## Ncf2, Neutrophil cytosol factor 2, Rattus norvegicus

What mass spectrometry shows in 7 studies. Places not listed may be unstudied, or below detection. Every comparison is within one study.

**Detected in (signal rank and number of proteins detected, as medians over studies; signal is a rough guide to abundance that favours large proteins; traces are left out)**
• NR8383 cells: #390 of 3700 (2 studies, 360 to 410)
• NR8383 macrophages: #390 of 1300 (1 study)

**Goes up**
• NHE6 knockout vs wild type, in hippocampus of 8.5-month-old male rats: 1.4× (n=7)
• 3 h after oleic acid vs before treatment, in lung tissue of rats: 2.5× (n=3)
• 6 h after oleic acid vs before treatment, in lung tissue of rats: 2.2× (n=3)
• 24 h after oleic acid vs before treatment, in lung tissue of rats: 1.6× (n=3)

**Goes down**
• bronchopulmonary dysplasia model with vehicle vs sham, in lungs of neonatal rats: quantified only in Sham (n=6)

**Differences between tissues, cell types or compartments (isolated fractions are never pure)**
• defect callus with scaffold vs contralateral bone, diabetic rats, 21 days, in femoral bone tissue of rats: 1.4× lower (n=4)